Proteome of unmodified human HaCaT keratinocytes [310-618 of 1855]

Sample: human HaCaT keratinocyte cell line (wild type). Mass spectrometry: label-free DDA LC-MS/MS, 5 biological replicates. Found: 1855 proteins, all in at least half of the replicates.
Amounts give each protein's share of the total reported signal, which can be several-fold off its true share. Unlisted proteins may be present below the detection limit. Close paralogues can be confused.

ACO2 (Aconitate hydratase, mitochondrial): 0.063%; RUVBL1 (RuvB-like 1): 0.063%; PCNA (Proliferating cell nuclear antigen): 0.063%; CAPRIN1 (Caprin-1): 0.062%; RTN4 (Reticulon-4): 0.062%; RPLP0/RPLP0P6 (Large ribosomal subunit protein uL10): 0.061%; PAK2 (Serine/threonine-protein kinase PAK 2): 0.061%; NAXE (NAD(P)H-hydrate epimerase): 0.061%; ELAVL1 (ELAV-like protein 1): 0.061%; TRIP6 (Thyroid receptor-interacting protein 6): 0.061%; HSPA4 (Heat shock 70 kDa protein 4): 0.061%; LMNB2 (Lamin-B2): 0.061%; HDLBP (Vigilin): 0.06%; ITGB4 (Integrin beta-4): 0.059%; COPA (Coatomer subunit alpha): 0.059%; DLST (Dihydrolipoyllysine-residue succinyltransferase component of 2-oxoglutarate dehydrogenase complex, mitochondrial): 0.059%; ACTR3 (Actin-related protein 3): 0.058%; SF3B3 (Splicing factor 3B subunit 3): 0.058%; TXNDC17 (Thioredoxin domain-containing protein 17): 0.058%; CAPZB (F-actin-capping protein subunit beta): 0.057%; MYL12A/MYL12B/MYL9 (Myosin regulatory light chain 12A): 0.057%; MYL6 (Myosin light polypeptide 6): 0.057%; PHB1 (Prohibitin 1): 0.057%; IFI16 (Gamma-interferon-inducible protein 16): 0.056%; PAICS (Bifunctional phosphoribosylaminoimidazole carboxylase/phosphoribosylaminoimidazole succinocarboxamide synthetase): 0.056%; MYO1B (Unconventional myosin-Ib): 0.056%; DARS1 (Aspartate--tRNA ligase, cytoplasmic): 0.056%.
MAP2K1 (Dual specificity mitogen-activated protein kinase kinase 1): 0.055%; ARPC4 (Actin-related protein 2/3 complex subunit 4): 0.055%; RUVBL2 (RuvB-like 2): 0.055%; CAPN1 (Calpain-1 catalytic subunit): 0.054%; SF3B1 (Splicing factor 3B subunit 1): 0.054%; BUB3 (Mitotic checkpoint protein BUB3): 0.054%; CAT (Catalase): 0.054%; SNRPA (U1 small nuclear ribonucleoprotein A): 0.054%; CSRP1 (Cysteine and glycine-rich protein 1): 0.054%; PAFAH1B1 (Platelet-activating factor acetylhydrolase IB subunit beta): 0.054%; ESYT1 (Extended synaptotagmin-1): 0.053%; SORD (Sorbitol dehydrogenase): 0.053%; MAT2A (S-adenosylmethionine synthase isoform type-2): 0.053%; NAMPT (Nicotinamide phosphoribosyltransferase): 0.053%; CKAP4 (Cytoskeleton-associated protein 4): 0.053%; CHORDC1 (Cysteine and histidine-rich domain-containing protein 1): 0.053%; CPNE3 (Copine-3): 0.053%; MACROH2A1 (Core histone macro-H2A.1): 0.052%; RPS5 (Small ribosomal subunit protein uS7): 0.052%; INF2 (Inverted formin-2): 0.052%; PTGES3 (Prostaglandin E synthase 3): 0.052%; STAT3 (Signal transducer and activator of transcription 3): 0.052%; ANXA5 (Annexin A5): 0.051%; SUPT16H (FACT complex subunit SPT16): 0.051%; PSMA3 (Proteasome subunit alpha type-3): 0.051%; TCP1 (T-complex protein 1 subunit alpha): 0.051%; TRIM28 (Transcription intermediary factor 1-beta): 0.051%.
RTCB (RNA-splicing ligase RtcB homolog): 0.051%; CCT6A (T-complex protein 1 subunit zeta): 0.051%; ALDH3A1 (Aldehyde dehydrogenase, dimeric NADP-preferring): 0.051%; EGFR (Epidermal growth factor receptor): 0.05%; SOD1 (Superoxide dismutase [Cu-Zn]): 0.05%; NUDC (Nuclear migration protein nudC): 0.05%; RALY (RNA-binding protein Raly): 0.05%; TJP1 (Tight junction protein 1): 0.05%; EZR (Ezrin): 0.049%; RPS15A (Small ribosomal subunit protein uS8): 0.049%; SRSF7 (Serine/arginine-rich splicing factor 7): 0.049%; GSN (Gelsolin): 0.049%; CAPN2 (Calpain-2 catalytic subunit): 0.048%; PFKP (ATP-dependent 6-phosphofructokinase, platelet type): 0.048%; VAPB (Vesicle-associated membrane protein-associated protein B/C): 0.048%; ACTR2 (Actin-related protein 2): 0.048%; RCC1 (Regulator of chromosome condensation): 0.048%; UQCRC1 (Cytochrome b-c1 complex subunit 1, mitochondrial): 0.048%; JPT2 (Jupiter microtubule associated homolog 2): 0.048%; EIF3L (Eukaryotic translation initiation factor 3 subunit L): 0.048%; YWHAQ (14-3-3 protein theta): 0.047%; RBM14 (RNA-binding protein 14): 0.047%; TPR (Nucleoprotein TPR): 0.047%; FKBP3 (Peptidyl-prolyl cis-trans isomerase FKBP3): 0.047%; ST13/ST13P5/ST13P4 (Hsc70-interacting protein): 0.047%; QARS1 (Glutamine--tRNA ligase): 0.047%; DEK (Protein DEK): 0.047%.
RAD23B (UV excision repair protein RAD23 homolog B): 0.047%; VDAC3 (Non-selective voltage-gated ion channel VDAC3): 0.047%; ITGA6 (Integrin alpha-6): 0.047%; LRRC59 (Leucine-rich repeat-containing protein 59): 0.047%; SYNCRIP (Heterogeneous nuclear ribonucleoprotein Q): 0.046%; MAP4 (Microtubule-associated protein): 0.046%; GMPS (GMP synthase [glutamine-hydrolyzing]): 0.046%; CSNK2A1/CSNK2A3 (Casein kinase II subunit alpha): 0.045%; PRPF8 (Pre-mRNA-processing-splicing factor 8): 0.045%; AKR1B1 (Aldo-keto reductase family 1 member B1): 0.045%; KPNA2 (Importin subunit alpha-1): 0.045%; ALDH18A1 (Delta-1-pyrroline-5-carboxylate synthase): 0.045%; GCN1 (Stalled ribosome sensor GCN1): 0.045%; SNRNP200 (U5 small nuclear ribonucleoprotein 200 kDa helicase): 0.045%; NAP1L1 (Nucleosome assembly protein 1-like 1): 0.045%; LTA4H (Leukotriene A-4 hydrolase): 0.045%; HLA-A (HLA class I histocompatibility antigen, A alpha chain): 0.045%; TOP1 (DNA topoisomerase 1): 0.045%; ETFB (Electron transfer flavoprotein subunit beta): 0.044%; RPLP1 (Large ribosomal subunit protein P1): 0.044%; RPL15 (Large ribosomal subunit protein eL15): 0.044%; FAU (Ubiquitin-like FUBI-ribosomal protein eS30 fusion protein): 0.044%; MCM3 (DNA replication licensing factor MCM3): 0.044%; TUBA4A (Tubulin alpha-4A chain): 0.044%; RNH1 (Ribonuclease inhibitor): 0.044%; DDX5 (Probable ATP-dependent RNA helicase DDX5): 0.044%; HACD3 (Very-long-chain (3R)-3-hydroxyacyl-CoA dehydratase 3): 0.044%.
LGALS7 (Galectin-7): 0.043%; EIF3I (Eukaryotic translation initiation factor 3 subunit I): 0.043%; STIP1 (Stress-induced-phosphoprotein 1): 0.043%; AARS1 (Alanine--tRNA ligase, cytoplasmic): 0.043%; SF3A2 (Splicing factor 3A subunit 2): 0.042%; S100A10 (Protein S100-A10): 0.042%; IPO5 (Importin-5): 0.042%; DDX6 (Probable ATP-dependent RNA helicase DDX6): 0.042%; RBBP4 (Histone-binding protein RBBP4): 0.042%; CYCS (Cytochrome c): 0.041%; PSMA6 (Proteasome subunit alpha type-6): 0.041%; MCM2 (DNA replication licensing factor MCM2): 0.041%; MCM4 (DNA replication licensing factor MCM4): 0.041%; RPS7 (Small ribosomal subunit protein eS7): 0.04%; FBL (rRNA 2'-O-methyltransferase fibrillarin): 0.04%; DDX21 (Nucleolar RNA helicase 2): 0.04%; RANBP1 (Ran-specific GTPase-activating protein): 0.04%; EIF3H (Eukaryotic translation initiation factor 3 subunit H): 0.04%; PNP (Purine nucleoside phosphorylase): 0.04%; PTBP1 (Polypyrimidine tract-binding protein 1): 0.04%; XPO1 (Exportin-1): 0.039%; ITGB1 (Integrin beta-1): 0.039%; NSFL1C (NSFL1 cofactor p47): 0.039%; ARF1/ARF3 (ADP-ribosylation factor 1): 0.039%; NARS1 (Asparagine--tRNA ligase, cytoplasmic): 0.039%; FH (Fumarate hydratase, mitochondrial): 0.038%; RPS26/RPS26P11 (Small ribosomal subunit protein eS26): 0.038%.
ILF3 (Interleukin enhancer-binding factor 3): 0.038%; EHD1 (EH domain-containing protein 1): 0.038%; RAB7A (Ras-related protein Rab-7a): 0.038%; PFAS (Phosphoribosylformylglycinamidine synthase): 0.038%; TJP2 (Tight junction protein 2): 0.038%; HDAC1 (Histone deacetylase 1): 0.038%; HNRNPDL (Heterogeneous nuclear ribonucleoprotein D-like): 0.038%; DNM1L (Dynamin-1-like protein): 0.037%; ATP5PD (ATP synthase peripheral stalk subunit d, mitochondrial): 0.037%; EPB41L1 (Band 4.1-like protein 1): 0.037%; TRIM25 (E3 ubiquitin/ISG15 ligase TRIM25): 0.037%; MYBBP1A (Myb-binding protein 1A): 0.037%; PKP1 (Plakophilin-1): 0.036%; FAM120A (Constitutive coactivator of PPAR-gamma-like protein 1): 0.036%; IDH1 (Isocitrate dehydrogenase [NADP] cytoplasmic): 0.036%; PSMC6 (26S proteasome regulatory subunit 10B): 0.036%; CNDP2 (Cytosolic non-specific dipeptidase): 0.036%; API5 (Apoptosis inhibitor 5): 0.036%; RANGAP1 (Ran GTPase-activating protein 1): 0.036%; VPS4B (Vacuolar protein sorting-associated protein 4B): 0.036%; IPO7 (Importin-7): 0.036%; ATP5F1C (ATP synthase F(1) complex subunit gamma, mitochondrial): 0.036%; CYB5B (Cytochrome b5 type B): 0.036%; TARS1 (Threonine--tRNA ligase 1, cytoplasmic): 0.036%; NOP58 (Nucleolar protein 58): 0.036%; SPATS2L (SPATS2-like protein): 0.035%; NOP56 (Nucleolar protein 56): 0.035%.
OGDH (2-oxoglutarate dehydrogenase complex component E1): 0.035%; RPL23A (Large ribosomal subunit protein uL23): 0.035%; RPS11 (Small ribosomal subunit protein uS17): 0.035%; MAPK1 (Mitogen-activated protein kinase 1): 0.035%; RRBP1 (Ribosome-binding protein 1): 0.035%; ACLY (ATP-citrate synthase): 0.035%; PIR (Pirin): 0.035%; EEF1A2 (Elongation factor 1-alpha 2): 0.035%; ANXA3 (Annexin A3): 0.035%; CCAR2 (Cell cycle and apoptosis regulator protein 2): 0.035%; EPHB4/EPHA2/EPHB1/… (Ephrin type-B receptor 4): 0.035%; CTSB (Cathepsin B): 0.035%; SEPTIN9 (Septin-9): 0.034%; DLD (Dihydrolipoyl dehydrogenase, mitochondrial): 0.034%; UBE2N/UBE2NL (Ubiquitin-conjugating enzyme E2 N): 0.034%; TMPO (Lamina-associated polypeptide 2, isoforms beta/gamma): 0.034%; GSTK1 (Glutathione S-transferase kappa 1): 0.034%; SHMT2 (Serine hydroxymethyltransferase, mitochondrial): 0.034%; DHX15 (ATP-dependent RNA helicase DHX15): 0.034%; PSMA7 (Proteasome subunit alpha type-7): 0.034%; KRT15 (Keratin, type I cytoskeletal 15): 0.034%; RPL18A (Large ribosomal subunit protein eL20): 0.034%; STRAP (Serine-threonine kinase receptor-associated protein): 0.034%; RAB1B/RAB1C/RAB1A (Ras-related protein Rab-1B): 0.034%; SNRPN/SNRPB (Small nuclear ribonucleoprotein-associated protein N): 0.034%; HSD17B4 (Peroxisomal multifunctional enzyme type 2): 0.034%; IARS2 (Isoleucine--tRNA ligase, mitochondrial): 0.034%.
PMPCA (Mitochondrial-processing peptidase subunit alpha): 0.034%; STAU1 (Double-stranded RNA-binding protein Staufen homolog 1): 0.033%; EIF3D (Eukaryotic translation initiation factor 3 subunit D): 0.033%; CAPNS1 (Calpain small subunit 1): 0.033%; UPF1 (Regulator of nonsense transcripts 1): 0.033%; RPL22 (Large ribosomal subunit protein eL22): 0.033%, found in 4 of 5; TLN1 (Talin-1): 0.033%; FUBP3 (Far upstream element-binding protein 3): 0.033%; CNN2 (Calponin-2): 0.033%; ATP5F1D (ATP synthase F(1) complex subunit delta, mitochondrial): 0.033%; CS (Citrate synthase, mitochondrial): 0.033%; PRKCSH (Glucosidase 2 subunit beta): 0.033%; SH3GLB2 (Endophilin-B2): 0.033%; FAM83H (Protein FAM83H): 0.032%; YARS1 (Tyrosine--tRNA ligase, cytoplasmic): 0.032%; SMC2 (Structural maintenance of chromosomes protein 2): 0.032%; TBC1D2 (TBC1 domain family member 2A): 0.032%; RPL11 (Large ribosomal subunit protein uL5): 0.032%; HK1 (Hexokinase-1): 0.032%; NPTN (Neuroplastin): 0.032%; PSMC2 (26S proteasome regulatory subunit 7): 0.032%; ARPC2 (Actin-related protein 2/3 complex subunit 2): 0.032%; COPB1 (Coatomer subunit beta): 0.032%; OAT (Ornithine aminotransferase, mitochondrial): 0.032%; MAVS (Mitochondrial antiviral-signaling protein): 0.032%; EIF3C/EIF3CL (Eukaryotic translation initiation factor 3 subunit C): 0.032%; PLIN3 (Perilipin-3): 0.032%.
TPD52L2 (Tumor protein D54): 0.032%; CAD (Multifunctional protein CAD): 0.032%; COPB2 (Coatomer subunit beta'): 0.032%; PSMA4 (Proteasome subunit alpha type-4): 0.032%; ZNF207 (BUB3-interacting and GLEBS motif-containing protein ZNF207): 0.031%; EIF3F (Eukaryotic translation initiation factor 3 subunit F): 0.031%; GSR (Glutathione reductase, mitochondrial): 0.031%; WARS1 (Tryptophan--tRNA ligase, cytoplasmic): 0.031%; HUWE1 (E3 ubiquitin-protein ligase HUWE1): 0.031%; DNPEP (Aspartyl aminopeptidase): 0.031%; GNAI2/GNAI1/GNAI3 (Guanine nucleotide-binding protein G(i) subunit alpha-2): 0.031%; RPN2 (Dolichyl-diphosphooligosaccharide--protein glycosyltransferase subunit 2): 0.03%; DDX18 (ATP-dependent RNA helicase DDX18): 0.03%; CARS1 (Cysteine--tRNA ligase, cytoplasmic): 0.03%; PEBP1 (Phosphatidylethanolamine-binding protein 1): 0.03%; RPS27/RPS27L (Small ribosomal subunit protein eS27): 0.03%; CAVIN3 (Caveolae-associated protein 3): 0.03%; ECPAS (Proteasome adapter and scaffold protein ECM29): 0.03%; ATP1B3 (Sodium/potassium-transporting ATPase subunit beta-3): 0.03%; MCM6 (DNA replication licensing factor MCM6): 0.03%; ALDH3A2 (Aldehyde dehydrogenase family 3 member A2): 0.03%; LUC7L2 (Putative RNA-binding protein Luc7-like 2): 0.03%; SDHA (Succinate dehydrogenase [ubiquinone] flavoprotein subunit, mitochondrial): 0.03%; CHCHD2/CHCHD2P9 (Coiled-coil-helix-coiled-coil-helix domain-containing protein 2): 0.03%, found in 4 of 5; ACADVL (Very long-chain specific acyl-CoA dehydrogenase, mitochondrial): 0.03%; SF3B2 (Splicing factor 3B subunit 2): 0.03%; PPM1G (Protein phosphatase 1G): 0.03%.
RAB6A/RAB6B (Ras-related protein Rab-6A): 0.029%; TXNDC5 (Thioredoxin domain-containing protein 5): 0.029%; HNRNPA3 (Heterogeneous nuclear ribonucleoprotein A3): 0.029%; AGR2/AGR3 (Anterior gradient protein 2 homolog): 0.029%; PDCD6IP (Programmed cell death 6-interacting protein): 0.029%; MTPN (Myotrophin): 0.029%; TNKS1BP1 (182 kDa tankyrase-1-binding protein): 0.029%; PRDX4 (Peroxiredoxin-4): 0.029%; AP1B1 (AP-1 complex subunit beta-1): 0.028%; RCN1 (Reticulocalbin-1): 0.028%; SRRM2 (Serine/arginine repetitive matrix protein 2): 0.028%; ASCC3 (Activating signal cointegrator 1 complex subunit 3): 0.028%; RAB11B/RAB11A (Ras-related protein Rab-11B): 0.028%; PSMC1 (26S proteasome regulatory subunit 4): 0.028%; RPL27A (Large ribosomal subunit protein uL15): 0.028%; HNRNPUL2 (Heterogeneous nuclear ribonucleoprotein U-like protein 2): 0.028%; PPP2CA/PPP2CB (Serine/threonine-protein phosphatase 2A catalytic subunit alpha isoform): 0.028%; MAT2B (Methionine adenosyltransferase 2 subunit beta): 0.027%; FKBP1A (Peptidyl-prolyl cis-trans isomerase FKBP1A): 0.027%; IMPDH2 (Inosine-5'-monophosphate dehydrogenase 2): 0.027%; PGLS (6-phosphogluconolactonase): 0.027%; EPS8L2 (Epidermal growth factor receptor kinase substrate 8-like protein 2): 0.027%; IDH3A (Isocitrate dehydrogenase [NAD] subunit alpha, mitochondrial): 0.027%; DIP2B (Disco-interacting protein 2 homolog B): 0.027%; FDPS (Farnesyl pyrophosphate synthase): 0.027%; SLC25A11 (Mitochondrial 2-oxoglutarate/malate carrier protein): 0.027%; PTPN1 (Tyrosine-protein phosphatase non-receptor type 1): 0.027%.
UBE2I (SUMO-conjugating enzyme UBC9): 0.027%; HNRNPD (Heterogeneous nuclear ribonucleoprotein D0): 0.027%; VARS1 (Valine--tRNA ligase): 0.027%; RSL1D1 (Ribosomal L1 domain-containing protein 1): 0.027%; KRT1 (Keratin, type II cytoskeletal 1): 0.027%; TBCA (Tubulin-specific chaperone A): 0.027%; HNRNPF (Heterogeneous nuclear ribonucleoprotein F): 0.027%; DCTN1 (Dynactin subunit 1): 0.027%; ATP2A2 (Sarcoplasmic/endoplasmic reticulum calcium ATPase 2): 0.026%; NPEPPS (Puromycin-sensitive aminopeptidase): 0.026%; EIF3K (Eukaryotic translation initiation factor 3 subunit K): 0.026%; TRAP1 (Heat shock protein 75 kDa, mitochondrial): 0.026%; RPS6KA1 (Ribosomal protein S6 kinase alpha-1): 0.026%; RCC2 (Protein RCC2): 0.026%; OTUB1 (Ubiquitin thioesterase OTUB1): 0.026%; RPL9 (Large ribosomal subunit protein uL6): 0.026%; PRPS2 (Ribose-phosphate pyrophosphokinase 2): 0.026%; PRMT5 (Protein arginine N-methyltransferase 5): 0.026%; NAPA (Alpha-soluble NSF attachment protein): 0.026%; TMEM43 (Transmembrane protein 43): 0.025%; GPD2 (Glycerol-3-phosphate dehydrogenase, mitochondrial): 0.025%; PRPF6 (Pre-mRNA-processing factor 6): 0.025%; CUL1 (Cullin-1): 0.025%; DBNL (Drebrin-like protein): 0.025%; DNAJC3 (DnaJ homolog subfamily C member 3): 0.025%; CTTN (Src substrate cortactin): 0.025%; ACSL3 (Fatty acid CoA ligase Acsl3): 0.025%.
SFXN3 (Sideroflexin-3): 0.025%; COPS6 (COP9 signalosome complex subunit 6): 0.025%; SRSF3 (Serine/arginine-rich splicing factor 3): 0.025%; ATXN2L (Ataxin-2-like protein): 0.025%; RBMX/RBMXL1/RBMXL2 (RNA-binding motif protein, X chromosome): 0.025%; RARS1 (Arginine--tRNA ligase, cytoplasmic): 0.025%; NQO1 (NAD(P)H dehydrogenase [quinone] 1): 0.025%; RPL14 (Large ribosomal subunit protein eL14): 0.025%; RPL38 (Large ribosomal subunit protein eL38): 0.024%; HPRT1 (Hypoxanthine-guanine phosphoribosyltransferase): 0.024%; TWF1 (Twinfilin-1): 0.024%; AP2B1 (AP-2 complex subunit beta): 0.024%.